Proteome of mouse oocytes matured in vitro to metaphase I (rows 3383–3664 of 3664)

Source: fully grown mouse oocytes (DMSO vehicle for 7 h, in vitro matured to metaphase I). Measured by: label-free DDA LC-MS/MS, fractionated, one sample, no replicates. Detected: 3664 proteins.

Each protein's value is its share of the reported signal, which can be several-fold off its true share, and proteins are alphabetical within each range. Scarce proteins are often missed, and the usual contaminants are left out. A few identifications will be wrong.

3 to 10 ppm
symbol	protein
Ablim1	Actin-binding LIM protein 1
Ablim2	Actin-binding LIM protein 2
Acaca	Acetyl-CoA carboxylase 1
Acox1	Peroxisomal acyl-coenzyme A oxidase 1
Acsl3	Fatty acid CoA ligase Acsl3
Adck2	Uncharacterized aarF domain-containing protein kinase 2
Agap1	Arf-GAP with GTPase, ANK repeat and PH domain-containing protein 1
Akt1	RAC-alpha serine/threonine-protein kinase
Alg9	Alpha-1,2-mannosyltransferase ALG9
Alms1	Centrosome-associated protein ALMS1
Anks1a	Ankyrin repeat and SAM domain-containing protein 1A
Apba2	Amyloid-beta A4 precursor protein-binding family A member 2
Aplp2	Amyloid beta precursor like protein 2
Aqr	RNA helicase aquarius
Araf	Serine/threonine-protein kinase A-Raf
Arfgap2	ADP-ribosylation factor GTPase-activating protein 2
Arpc3	Actin-related protein 2/3 complex subunit 3
Asap2	Arf-GAP with SH3 domain, ANK repeat and PH domain-containing protein 2
Ash2l	Set1/Ash2 histone methyltransferase complex subunit ASH2
Atp11b	Phospholipid-transporting ATPase IF
Atp13a2	Polyamine-transporting ATPase 13A2
Atp2c2	Calcium-transporting ATPase type 2C member 2
Axl	Tyrosine-protein kinase receptor UFO
B4galnt2	Beta-1,4 N-acetylgalactosaminyltransferase 2
Bles03	UPF0696 protein C11orf68 homolog
Bmpr1b/Bmpr1a	Bone morphogenetic protein receptor type-1B
Brca1	Breast cancer type 1 susceptibility protein homolog
Camlg	Guided entry of tail-anchored proteins factor CAMLG
Cdc16	Cell division cycle protein 16 homolog
Col6a5	Collagen alpha-5(VI) chain
Comtd1	Catechol O-methyltransferase domain-containing protein 1
Cox10	Protoheme IX farnesyltransferase, mitochondrial
Cox15	Heme A synthase COX15
Cry1	Cryptochrome-1
Csnk1g1	Casein kinase I isoform gamma-1
Cstf1	Cleavage stimulation factor subunit 1
Ctr9	RNA polymerase-associated protein CTR9 homolog
Dcp1a	mRNA-decapping enzyme 1A
Ddx17	Probable ATP-dependent RNA helicase DDX17
Deptor	DEP domain-containing mTOR-interacting protein
Dhx30	ATP-dependent RNA helicase DHX30
Dhx8	ATP-dependent RNA helicase DHX8
Dmap1	DNA methyltransferase 1-associated protein 1
Dock9	Dedicator of cytokinesis protein 9
Dst	Dystonin
Dusp7	Dual specificity protein phosphatase 7
Eapp	E2F-associated phosphoprotein
Ecsit	Evolutionarily conserved signaling intermediate in Toll pathway, mitochondrial
Efr3b	Protein EFR3 homolog B
Eif1ad	Probable RNA-binding protein EIF1AD
Elmo2	Engulfment and cell motility protein 2
Emc2	ER membrane protein complex subunit 2
Emc3	ER membrane protein complex subunit 3
Enpp4	Bis(5'-adenosyl)-triphosphatase enpp4
Epb41l1	Band 4.1-like protein 1
Ercc3	General transcription and DNA repair factor IIH helicase/translocase subunit XPB
Exd1	piRNA biogenesis protein EXD1
Exoc5	Exocyst complex component 5
Faap100	Fanconi anemia core complex-associated protein 100
Fam169a	Soluble lamin-associated protein of 75 kDa
Fbxo31	F-box only protein 31
Fbxo9	F-box only protein 9
Fchsd1	F-BAR and double SH3 domains protein 1
Fgf1	Fibroblast growth factor 1
Fmo3	Flavin-containing monooxygenase 3
Frg1	Protein FRG1
Furin	Furin
Fyco1	FYVE and coiled-coil domain-containing protein 1
Fyn	Tyrosine-protein kinase Fyn
G3bp1	Ras GTPase-activating protein-binding protein 1
Galnt1	Polypeptide N-acetylgalactosaminyltransferase 1
Gclc	Glutamate--cysteine ligase catalytic subunit
Gdpd2	Glycerophosphoinositol inositolphosphodiesterase GDPD2
Gdpgp1	GDP-D-glucose phosphorylase 1
Gga2	ADP-ribosylation factor-binding protein GGA2
Gnpda1	Glucosamine-6-phosphate deaminase 1
Grb10	Growth factor receptor-bound protein 10
Hcfc1	Host cell factor 1
Heatr5a	HEAT repeat-containing protein 5A
Hprt1	Hypoxanthine-guanine phosphoribosyltransferase
Iap	IgE-binding protein
Ints9	Integrator complex subunit 9
Ipp	Actin-binding protein IPP
Iqcb1	IQ calmodulin-binding motif-containing protein 1
Katnal1	Katanin p60 ATPase-containing subunit A-like 1
Klhdc4	Kelch domain-containing protein 4
Kmt2c	Histone-lysine N-methyltransferase 2C
Lgals3	Galectin-3
Lyplal1	Lysophospholipase-like protein 1
Lyst	Lysosomal-trafficking regulator
Mael	Protein maelstrom homolog
Maip1	m-AAA protease-interacting protein 1, mitochondrial
Man1b1	Endoplasmic reticulum mannosyl-oligosaccharide 1,2-alpha-mannosidase
Man2a1	Alpha-mannosidase 2
Mfap1b/Mfap1a	Microfibrillar-associated protein 1B
Mfsd9	Major facilitator superfamily domain-containing protein 9
Mgat4b	Alpha-1,3-mannosyl-glycoprotein 4-beta-N-acetylglucosaminyltransferase B
Mpdu1	Mannose-P-dolichol utilization defect 1 protein
Mre11	Double-strand break repair protein MRE11
Mrpl15	Large ribosomal subunit protein uL15m
Mrpl19	Large ribosomal subunit protein bL19m
Mrpl22	Large ribosomal subunit protein uL22m
Mrpl24	Large ribosomal subunit protein uL24m
Mrps26	Small ribosomal subunit protein mS26
Mrps35	Small ribosomal subunit protein mS35
Mtmr2	Phosphatidylinositol-3,5-bisphosphate 3-phosphatase MTMR2
Mtmr4	Phosphatidylinositol-3,5-bisphosphate 3-phosphatase MTMR4
Mvb12b	Multivesicular body subunit 12B
Mycbp	c-Myc-binding protein
Ndufaf4	NADH dehydrogenase [ubiquinone] 1 alpha subcomplex assembly factor 4
Nelfcd	Negative elongation factor D
Npl	N-acetylneuraminate lyase
Nsd1	Histone-lysine N-methyltransferase, H3 lysine-36 specific
Nsun6	tRNA (cytosine(72)-C(5))-methyltransferase NSUN6
Nxf1	Nuclear RNA export factor 1
Ofd1	Centriole and centriolar satellite protein OFD1
Pan2	PAN2-PAN3 deadenylation complex catalytic subunit Pan2
Pex7	Peroxisomal targeting signal 2 receptor
Pgap1	GPI inositol-deacylase
Pi4k2b	Phosphatidylinositol 4-kinase type 2-beta
Pkn2	Serine/threonine-protein kinase N2
Plcg2	1-phosphatidylinositol 4,5-bisphosphate phosphodiesterase gamma-2
Plekha7	Pleckstrin homology domain-containing family A member 7
Plekhg3	Pleckstrin homology domain-containing family G member 3
Plscr3	Phospholipid scramblase 3
Plxna1	Plexin-A1
Pnkp	Bifunctional polynucleotide phosphatase/kinase
Pola1	DNA polymerase alpha catalytic subunit
Polb	DNA polymerase beta
Pole	DNA polymerase epsilon catalytic subunit A
Poli	DNA polymerase iota
Ppef1	Serine/threonine-protein phosphatase with EF-hands 1
Ppp1r10	Serine/threonine-protein phosphatase 1 regulatory subunit 10
Prim2	DNA primase large subunit
Prkacb	cAMP-dependent protein kinase catalytic subunit beta
Prom1	Prominin-1
Prpf3	U4/U6 small nuclear ribonucleoprotein Prp3
Prpf39	Pre-mRNA-processing factor 39
Prrc1	Protein PRRC1
Psip1	PC4 and SFRS1-interacting protein
Ptprm	Receptor-type tyrosine-protein phosphatase mu
Pura	Transcriptional activator protein Pur-alpha
Q6PIU9	Uncharacterized protein FLJ45252 homolog
Rad51d	DNA repair protein RAD51 homolog 4
Rad54b	DNA repair and recombination protein RAD54B
Ralbp1	RalA-binding protein 1
Rap2c	Ras-related protein Rap-2c
Rb1cc1	RB1-inducible coiled-coil protein 1
Rbfox2	RNA binding protein fox-1 homolog 2
Rbm33	RNA-binding protein 33
Rflna	Refilin-A
Rfx5	DNA-binding protein Rfx5
Rnf20	E3 ubiquitin-protein ligase BRE1A
Rnls	Renalase
Rpia	Ribose-5-phosphate isomerase
Rpusd4	Pseudouridylate synthase RPUSD4, mitochondrial
Saal1	Protein SAAL1
Sdr39u1	Epimerase family protein SDR39U1
Selenbp1/Selenbp2	Methanethiol oxidase
Setd6	N-lysine methyltransferase SETD6
Sh3bp2	SH3 domain-binding protein 2
Sidt2	SID1 transmembrane family member 2
Sigmar1	Sigma non-opioid intracellular receptor 1
Slc1a5	Neutral amino acid transporter B(0)
Slc25a40	Mitochondrial glutathione transporter SLC25A40
Slc9b2	Sodium/hydrogen exchanger 9B2
Smap	Small acidic protein
Smg6	Telomerase-binding protein EST1A
Smg7	Nonsense-mediated mRNA decay factor SMG7
Smyd3	Histone-lysine N-methyltransferase SMYD3
Spg21	Maspardin
Sphk2	Sphingosine kinase 2
Srgap2	SLIT-ROBO Rho GTPase-activating protein 2
Stradb	STE20-related kinase adapter protein beta
Stx3	Syntaxin-3
Svil	Supervillin
Tbce	Tubulin-specific chaperone E
Tbk1	Serine/threonine-protein kinase TBK1
Tex10	Testis-expressed protein 10
Tmem192	Transmembrane protein 192
Tmub1	Transmembrane and ubiquitin-like domain-containing protein 1
Tnfaip8	Tumor necrosis factor alpha-induced protein 8
Tor1aip1	Torsin-1A-interacting protein 1
Traf3	TNF receptor-associated factor 3
Trappc9	Trafficking protein particle complex subunit 9
Trim26	Tripartite motif-containing protein 26
Trim33	E3 ubiquitin-protein ligase TRIM33
Trim71	E3 ubiquitin-protein ligase TRIM71
Trps1	Zinc finger transcription factor Trps1
Tsc1	Hamartin
Ttf2	Transcription termination factor 2
Tubgcp3	Gamma-tubulin complex component 3
Tyro3	Tyrosine-protein kinase receptor TYRO3
Uba5	Ubiquitin-like modifier-activating enzyme 5
Unc13b	Protein unc-13 homolog B
Vps16	Vacuolar protein sorting-associated protein 16 homolog
Vps33a	Vacuolar protein sorting-associated protein 33A
Vps35l	VPS35 endosomal protein-sorting factor-like
Wdr41	WD repeat-containing protein 41
Xpnpep1	Xaa-Pro aminopeptidase 1
Xpo4	Exportin-4
Xpot	Exportin-T
Yipf3	Protein YIPF3
Zap70	Tyrosine-protein kinase ZAP-70
Znf592	Zinc finger protein 592

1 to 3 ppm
symbol	description
Adipor1	Adiponectin receptor protein 1
Alg3	Dol-P-Man:Man(5)GlcNAc(2)-PP-Dol alpha-1,3-mannosyltransferase
Armt1	Damage-control phosphatase ARMT1
Atg14	Beclin 1-associated autophagy-related key regulator
Avl9	Late secretory pathway protein AVL9 homolog
B4galt6	Beta-1,4-galactosyltransferase 6
Bcs1l	Mitochondrial chaperone BCS1
Btbd9	BTB/POZ domain-containing protein 9
Camk4	Calcium/calmodulin-dependent protein kinase type IV
Card19	Caspase recruitment domain-containing protein 19
Carmil2	Capping protein, Arp2/3 and myosin-I linker protein 2
Ccdc85c	Coiled-coil domain-containing protein 85C
Cep170b	Centrosomal protein of 170 kDa protein B
Coil	Coilin
Colgalt1	Procollagen galactosyltransferase 1
Commd9	COMM domain-containing protein 9
Cop1	E3 ubiquitin-protein ligase COP1
Dalrd3	DALR anticodon-binding domain-containing protein 3
Dcaf10	DDB1- and CUL4-associated factor 10
Ddx20	Probable ATP-dependent RNA helicase DDX20
Ddx59	Probable ATP-dependent RNA helicase DDX59
Dock6	Dedicator of cytokinesis protein 6
Dpysl2	Dihydropyrimidinase-related protein 2
Elmo1	Engulfment and cell motility protein 1
Epb41l4b	Band 4.1-like protein 4B
Farp2	FERM, ARHGEF and pleckstrin domain-containing protein 2
Fstl4	Follistatin-related protein 4
Ganc	Neutral alpha-glucosidase C
Gemin6	Gem-associated protein 6
Hmgb3	High mobility group protein B3
Ilvbl	2-hydroxyacyl-CoA lyase 2
Inpp1	Inositol polyphosphate 1-phosphatase
Katnip	Katanin-interacting protein
Kbtbd4	Kelch repeat and BTB domain-containing protein 4
Keap1	Kelch-like ECH-associated protein 1
Lrig2	Leucine-rich repeats and immunoglobulin-like domains protein 2
Lss	Lanosterol synthase
Mettl13	eEF1A lysine and N-terminal methyltransferase
Mon1b	Vacuolar fusion protein MON1 homolog B
Mrps31	Small ribosomal subunit protein mS31
Mtss1	Protein MTSS 1
Nf2	Merlin
Nfkb2	Nuclear factor NF-kappa-B p100 subunit
Nvl	Nuclear valosin-containing protein-like
Pank4	4'-phosphopantetheine phosphatase
Paxbp1	PAX3- and PAX7-binding protein 1
Pkmyt1	Membrane-associated tyrosine- and threonine-specific cdc2-inhibitory kinase
Plod2	Procollagen-lysine,2-oxoglutarate 5-dioxygenase 2
Polr3f	DNA-directed RNA polymerase III subunit RPC6
Ptprf	Receptor-type tyrosine-protein phosphatase F
Qrsl1	Glutamyl-tRNA(Gln) amidotransferase subunit A, mitochondrial
Rmnd1	Required for meiotic nuclear division protein 1 homolog
Rprd1b	Regulation of nuclear pre-mRNA domain-containing protein 1B
Scrib	Protein scribble homolog
Scyl3	Protein-associating with the carboxyl-terminal domain of ezrin
Sfxn2	Sideroflexin-2
Sh3yl1	SH3 domain-containing YSC84-like protein 1
Slc25a51	Mitochondrial nicotinamide adenine dinucleotide transporter SLC25A51
Sntb2	Beta-2-syntrophin
Socs7	Suppressor of cytokine signaling 7
Stk31	Serine/threonine-protein kinase 31
Strada	STE20-related kinase adapter protein alpha
Tatdn1	Deoxyribonuclease TATDN1
Tbc1d8	TBC1 domain family member 8
Tbc1d8b	TBC1 domain family member 8B
Tbl3	Transducin beta-like protein 3
Tefm	Transcription elongation factor, mitochondrial
Tmem106c	Transmembrane protein 106C
Tmem65	Transmembrane protein 65
Tprn	Taperin
Utp4	U3 small nucleolar RNA-associated protein 4 homolog
Vps18	Vacuolar protein sorting-associated protein 18 homolog
Vps26c	Vacuolar protein sorting-associated protein 26C
Wdr90	WD repeat-containing protein 90
Zer1	Protein zer-1 homolog
Zmym4	Zinc finger MYM-type protein 4
Zswim8	Zinc finger SWIM domain-containing protein 8